Danio rerio dsg2l Desmoglein-2-like protein

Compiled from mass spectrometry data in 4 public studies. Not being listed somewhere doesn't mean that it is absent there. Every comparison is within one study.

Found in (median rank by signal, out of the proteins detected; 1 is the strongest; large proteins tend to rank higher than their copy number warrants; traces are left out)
- brain  #410 of 710 (1 study)
- retina  #830 of 1300 (1 study)
- liver  #3000 of 5200 (1 study)
- ventricle  #3400 of 5000 (1 study)